**Chlorocebus sabaeus DNAJC3 (DnaJ heat shock protein family (Hsp40) member C3) [A0A0D9RY65]**

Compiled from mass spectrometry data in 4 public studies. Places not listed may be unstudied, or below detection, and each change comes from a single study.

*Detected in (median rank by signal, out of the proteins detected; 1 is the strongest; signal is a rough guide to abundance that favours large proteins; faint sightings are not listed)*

COS-7 cells: no. 2200 of 7900 (1 study)
Vero E6 cells (Chlorocebus sabaeus with Severe acute respiratory syndrome coronavirus 2): no. 1800 of 4400 (3 studies, 1300 to 3700)
Vero E6 cells: no. 3200 of 5100 (2 studies, 2200 to 4100)